Title: XERO2 – Dehydrin Xero 2 in Arabidopsis thaliana

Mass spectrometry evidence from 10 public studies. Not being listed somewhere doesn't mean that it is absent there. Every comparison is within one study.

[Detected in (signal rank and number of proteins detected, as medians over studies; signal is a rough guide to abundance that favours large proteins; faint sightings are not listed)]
- seed — rank 260 of 1400 (3 studies, 150 to 3500)
- dry seed — rank 390 of 2800 (1 study)
- leaf — rank 3000 of 4300 (1 study)

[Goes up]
- seeds of Arabidopsis thaliana accession Cvi-0 vs seeds of Arabidopsis thaliana accession Col-0 | Cvi-0 vs Col-0, imbibed seeds, monosomal fraction | 5.7-fold (n=3)
- whole seedlings of Arabidopsis thaliana Col-0 grown 3 days in the dark | 24 h white light vs 0 h (etiolated) | 1.8-fold (n=3)
- whole seedlings of Arabidopsis thaliana Col-0 grown 3 days in the dark | 72 h white light vs 0 h (etiolated) | 2-fold (n=3)
- Arabidopsis thaliana cell suspension cultures | light-grown vs dark-grown | 2.6-fold (n=4)

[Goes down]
- seeds of Arabidopsis thaliana Col-0 | 48 h vs 26 h after imbibition | 2.9-fold (n=3)

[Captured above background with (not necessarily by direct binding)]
- streptavidin pull-downs from roots of Arabidopsis thaliana seedlings fed biotin | CASP1-TurboID vs plasma membrane TurboID (SYP122) | 5.8-fold (n=3)
- roots of 3-week-old Arabidopsis thaliana seedlings | 5PCP-InsP5 bead pull-down vs control beads | quantified only in InsP7 analog beads (n=2)